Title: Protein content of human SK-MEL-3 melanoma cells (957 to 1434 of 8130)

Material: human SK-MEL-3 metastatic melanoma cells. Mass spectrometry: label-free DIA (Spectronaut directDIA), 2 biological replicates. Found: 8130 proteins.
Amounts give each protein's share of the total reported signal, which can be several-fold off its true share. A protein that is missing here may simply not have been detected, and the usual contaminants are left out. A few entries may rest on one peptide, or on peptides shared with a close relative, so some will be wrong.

SNX1: 0.022%; RAB21: 0.022%; RRS1: 0.022%; GLS: 0.022%; IMPDH2: 0.022%; PSMC3: 0.022%; SRP68: 0.022%; REXO2: 0.022%.
BSG: 0.022%; ANP32B: 0.021%; STAU1: 0.021%; TOMM40: 0.021%; ADSS2: 0.021%; ROMO1: 0.021%; CTTNBP2: 0.021%; ARPC1B: 0.021%.
RO60: 0.021%; AHCYL2: 0.021%; NASP: 0.021%; WDR77: 0.021%; OAS3: 0.021%; BAG6: 0.021%; CARS1: 0.021%; POR: 0.021%.
RHEB: 0.021%; CDV3: 0.021%; MYG1: 0.021%; DCPS: 0.021%; TLN1: 0.021%; PGRMC1: 0.021%; MAPRE3: 0.021%; AGK: 0.021%.
MRPS7: 0.021%; PSMD2: 0.021%; SIRPA: 0.021%; PLBD2: 0.021%; NDUFB8: 0.021%; NDUFB1: 0.021%; EIF5B: 0.021%; RAB6A: 0.021%.
SEC13: 0.021%; SLC25A24: 0.021%; MOGS: 0.021%; JPT2: 0.021%; SNX2: 0.021%; SF3B6: 0.021%; PDHX: 0.021%; SEC61G: 0.021%.
EMD: 0.021%; PPP2R2A: 0.021%; CAPRIN1: 0.021%; DAZAP1: 0.021%; DRG1: 0.021%; APOO: 0.021%; HNRNPF: 0.021%; GET4: 0.021%.
TTLL12: 0.02%; PIR: 0.02%; DHX15: 0.02%; TMEM97: 0.02%; HLA-DRB1: 0.02%; VBP1: 0.02%; LANCL1: 0.02%; MTX1: 0.02%.
OTUB1: 0.02%; NMT1: 0.02%; PQBP1: 0.02%; PAFAH1B3: 0.02%; NDUFA2: 0.02%; LIMA1: 0.02%; RDH11: 0.02%; ESYT2: 0.02%.
TES: 0.02%; CDC42: 0.02%; SLC7A5: 0.02%; DUT: 0.02%; SUMO1: 0.02%; DNAJB1: 0.02%; EIF1: 0.02%; EIF3F: 0.02%.
AIMP2: 0.02%; SNRPA1: 0.02%; PKD1: 0.02%; ABCE1: 0.02%; ABCD1: 0.02%; MMUT: 0.02%; GK: 0.02%; ARL8B: 0.02%.
TM9SF4: 0.02%; PLXNA1: 0.02%; SEC11A: 0.02%; AP2A1: 0.02%; TIMM44: 0.02%; CSNK2B: 0.02%; IDI1: 0.02%; TUBB3: 0.02%.
SPCS2: 0.02%; SARNP: 0.02%; PSMD8: 0.02%; BRIP1: 0.02%; SRSF10: 0.02%; PSMD1: 0.019%; SMS: 0.019%; EIF3M: 0.019%.
NOMO1: 0.019%; LTA4H: 0.019%; CPNE8: 0.019%; SPTAN1: 0.019%; CTSA: 0.019%; NDUFA13: 0.019%; HDAC2: 0.019%; PGP: 0.019%.
OAS1: 0.019%; SHPRH: 0.019%; FAM3C: 0.019%; ERAP1: 0.019%; GAA: 0.019%; DHCR7: 0.019%; TSPO: 0.019%; SAFB: 0.019%.
CRTAP: 0.019%; LPCAT2: 0.019%; UBE2M: 0.019%; MAVS: 0.019%; RBM8A: 0.019%; PFDN6: 0.019%; OAT: 0.019%; DEK: 0.019%.
TM9SF2: 0.019%; GLO1: 0.019%; DDX3X: 0.019%; STAT3: 0.019%; KPNA6: 0.019%; DDX42: 0.019%; SCPEP1: 0.019%; RNF213: 0.019%.
PSMD7: 0.019%; CTSZ: 0.019%; ERGIC3: 0.019%; EFHD2: 0.019%; NUP93: 0.019%; CYP27A1: 0.019%; TWF1: 0.019%; USP14: 0.019%.
NDUFS7: 0.018%; CTNNBL1: 0.018%; CAST: 0.018%; PSMD12: 0.018%; CHP1: 0.018%; PRXL2A: 0.018%; VPS26A: 0.018%; PSMD3: 0.018%.
BOP1: 0.018%; FKBP3: 0.018%; GSDME: 0.018%; KDM6A: 0.018%; PDAP1: 0.018%; DDX1: 0.018%; TMED4: 0.018%; DAP3: 0.018%.
SNRPE: 0.018%; ATP6AP1: 0.018%; H1-5: 0.018%; EIF4EBP1: 0.018%; APOL2: 0.018%; MCM4: 0.018%; MYBBP1A: 0.018%; NOP2: 0.018%.
ABCF2: 0.018%; TMED5: 0.018%; MAP2K2: 0.018%; DNPEP: 0.018%; PRCP: 0.018%; ATP5MK: 0.018%; PPA2: 0.018%; PRPF8: 0.018%.
CHD4: 0.018%; RPL37A: 0.018%; RTRAF: 0.018%; SH3BGRL: 0.018%; SNRPF: 0.018%; TMCO1: 0.018%; TXNDC12: 0.018%; TARDBP: 0.018%.
SNX12: 0.018%; PFDN4: 0.018%; PLPBP: 0.018%; GSTM3: 0.018%; LUC7L3: 0.018%; GATD3: 0.018%; UBE2V2: 0.017%; DNAJA3: 0.017%.
TAPBP: 0.017%; FDXR: 0.017%; TOMM34: 0.017%; MCM6: 0.017%; DCT: 0.017%; GLA: 0.017%; TXNRD2: 0.017%; UNC45A: 0.017%.
MCCC2: 0.017%; CLNS1A: 0.017%; EIF4E: 0.017%; AKAP17A: 0.017%; TCEA1: 0.017%; DUSP3: 0.017%; PRPF6: 0.017%; ACSS1: 0.017%.
POLR1C: 0.017%; ERLIN2: 0.017%; OSTM1: 0.017%; AK4: 0.017%; CD2BP2: 0.017%; ACOT8: 0.017%; SPRYD4: 0.017%; SPARC: 0.017%.
AGPS: 0.017%; AP3B1: 0.017%; PRMT5: 0.017%; SEC61A1: 0.017%; MRPS34: 0.017%; PAK2: 0.017%; PGRMC2: 0.017%; TMX1: 0.017%.
UBE2Z: 0.017%; MYO1C: 0.017%; EIF2B1: 0.017%; PDCD6IP: 0.017%; ATP6V1E2: 0.017%; NDUFAF2: 0.017%; MRTO4: 0.017%; GMPPB: 0.017%.
MMP14: 0.017%; AKR1B10: 0.017%; RPL36A: 0.017%; RAB14: 0.017%; HNRNPUL1: 0.017%; PSMD6: 0.017%; ADAR: 0.017%; LMAN1: 0.017%.
WDR26: 0.017%; ALDOC: 0.017%; HPRT1: 0.017%; TNFAIP2: 0.017%; DNM2: 0.017%; RAB3GAP1: 0.017%; FARSB: 0.017%; WDR12: 0.017%.
TIMM10: 0.017%; ATP5MF: 0.017%; TSPAN3: 0.017%; CRYZ: 0.017%; PDXDC1: 0.017%; CACYBP: 0.017%; SLC25A1: 0.017%; NUCKS1: 0.017%.
RPA1: 0.017%; MAGOHB: 0.017%; SPIN1: 0.017%; RRM2: 0.017%; FRMD4A: 0.017%; SHMT1: 0.017%; BTF3: 0.017%; ACAD9: 0.017%.
BCLAF1: 0.017%; MCM2: 0.017%; PLCG1: 0.017%; PURB: 0.016%; ACTR1A: 0.016%; CCAR2: 0.016%; MYO5A: 0.016%; SSR1: 0.016%.
DDX39A: 0.016%; MRPS22: 0.016%; PCK2: 0.016%; SF3A3: 0.016%; MCAM: 0.016%; CAPN1: 0.016%; AIP: 0.016%; UBLCP1: 0.016%.
DDX18: 0.016%; TIMM50: 0.016%; PPP3CA: 0.016%; CPSF6: 0.016%; LACTB2: 0.016%; FXR1: 0.016%; SURF4: 0.016%; LAMTOR2: 0.016%.
NDUFB9: 0.016%; PTTG1IP: 0.016%; COTL1: 0.016%; OXCT1: 0.016%; SPTBN1: 0.016%; NENF: 0.016%; EBNA1BP2: 0.016%; RAB13: 0.016%.
TPR: 0.016%; COPS4: 0.016%; EIF3D: 0.016%; MFF: 0.016%; RPS27: 0.016%; CD59: 0.016%; LYPLA1: 0.016%; CD47: 0.016%.
AARS1: 0.016%; AP2S1: 0.016%; HNRNPH2: 0.016%; IKBIP: 0.016%; COMT: 0.016%; PRDX1: 0.016%; SGTA: 0.016%; RAD23B: 0.016%.
FAM162A: 0.016%; TXNL1: 0.016%; COA6: 0.016%; COPS8: 0.016%; PCYOX1: 0.016%; ARPC5L: 0.016%; SART3: 0.016%; PSMD13: 0.016%.
MGST3: 0.016%; ACTL6A: 0.016%; TOP1: 0.016%; ZNF207: 0.016%; SDF4: 0.016%; DNM1L: 0.016%; RENBP: 0.016%; TSNAX: 0.016%.
U2AF1: 0.016%; PFN2: 0.016%; ELOC: 0.016%; PLP1: 0.016%; AHCYL1: 0.016%; SYNE2: 0.016%; APP: 0.016%; KARS1: 0.016%.
PLD3: 0.016%; HCCS: 0.015%; SRPRB: 0.015%; PSMB5: 0.015%; SLC35B2: 0.015%; OGFR: 0.015%; CDS2: 0.015%; STK24: 0.015%.
POLR2K: 0.015%; USO1: 0.015%; NDUFB10: 0.015%; GCN1: 0.015%; ARHGEF2: 0.015%; DNAJC8: 0.015%; EIF2A: 0.015%; GOT1: 0.015%.
NDUFB3: 0.015%; SLC25A22: 0.015%; PSMD9: 0.015%; LSM3: 0.015%; LSS: 0.015%; H1-2: 0.015%; MRPL17: 0.015%; RBM4B: 0.015%.
FAHD1: 0.015%; TRPV2: 0.015%; IGF2BP2: 0.015%; EIF5: 0.015%; CRKL: 0.015%; TMEM126A: 0.015%; LETM1: 0.015%; UCHL3: 0.015%.
ARMCX1: 0.015%; MRPL38: 0.015%; SKIC8: 0.015%; RNPEP: 0.015%; NHP2: 0.015%; ALDH18A1: 0.015%; RNPS1: 0.015%; MB21D2: 0.015%.
EIF3K: 0.015%; EIF3L: 0.015%; ACTR3B: 0.015%; SRP72: 0.015%; KLC1: 0.015%; TBL2: 0.015%; KIF21B: 0.015%; GTF2F1: 0.015%.
SPAG9: 0.015%; NHERF1: 0.015%; NEU1: 0.015%; FKBP14: 0.015%; TMEM263: 0.015%; GNG12: 0.015%; ENTPD1: 0.014%; GRSF1: 0.014%.
CUL4B: 0.014%; ANXA11: 0.014%; SPART: 0.014%; TMBIM1: 0.014%; VAMP7: 0.014%; WIPF1: 0.014%; MRPL49: 0.014%; CHMP5: 0.014%.
PES1: 0.014%; NDUFB5: 0.014%; ALDH7A1: 0.014%; MAFF: 0.014%; UQCR10: 0.014%; HAT1: 0.014%; HMGCS1: 0.014%; NNT: 0.014%.
AASS: 0.014%; G3BP2: 0.014%; OXSR1: 0.014%; FAM50A: 0.014%; EIF3E: 0.014%; GMFB: 0.014%; GAR1: 0.014%; CST3: 0.014%.
DPM1: 0.014%; PREP: 0.014%; UBE2E1: 0.014%; RAMAC: 0.014%; DPP3: 0.014%; PABPN1: 0.014%; HGS: 0.014%; VPS52: 0.014%.
UPF1: 0.014%; SCAMP3: 0.014%; CD2AP: 0.014%; CSDE1: 0.014%; GRB2: 0.014%; GMPPA: 0.014%; SRRM2: 0.014%; GNL3: 0.014%.
ANP32E: 0.014%; NEDD8: 0.014%; ACIN1: 0.014%; NDUFA12: 0.014%; EIF1AY: 0.014%; ATP5PF: 0.014%; NDUFA10: 0.014%; MTAP: 0.014%.
ENSA: 0.014%; AP1B1: 0.014%; PPM1G: 0.014%; PRPF4: 0.014%; TBCB: 0.014%; CHMP1B: 0.014%; TXLNA: 0.014%; ZNF638: 0.014%.
DDX47: 0.014%; PTMS: 0.014%; VKORC1: 0.014%; COX8A: 0.014%; TMOD3: 0.014%; RMDN3: 0.014%; POLR2E: 0.014%; VPS29: 0.014%.
BRIX1: 0.014%; PFAS: 0.014%; CTSC: 0.014%; NARS2: 0.014%; EPB41L2: 0.014%; EHD4: 0.014%; EIF4G2: 0.014%; EZR: 0.014%.
ZFYVE16: 0.013%; ARFGEF2: 0.013%; ASMTL: 0.013%; TMEM165: 0.013%; MCCC1: 0.013%; FLII: 0.013%; SCCPDH: 0.013%; NUDT5: 0.013%.
REEP5: 0.013%; POFUT1: 0.013%; KPNA3: 0.013%; VPS4B: 0.013%; ZC3HAV1: 0.013%; GLOD4: 0.013%.